**Zea mays LOC109943525 – Phenylalanine ammonia-lyase**

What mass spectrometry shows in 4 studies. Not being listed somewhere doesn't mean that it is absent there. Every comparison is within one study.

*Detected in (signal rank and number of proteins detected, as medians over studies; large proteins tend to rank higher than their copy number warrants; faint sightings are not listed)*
root	rank 360 of 1600 (2 studies, 260 to 450)
root (Zea mays with Herbaspirillum seropedicae)	rank 600 of 1000 (1 study)

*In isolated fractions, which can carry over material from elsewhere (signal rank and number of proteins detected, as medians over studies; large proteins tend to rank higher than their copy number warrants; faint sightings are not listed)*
root apoplast, apoplastic fluid	rank 320 of 1200 (1 study)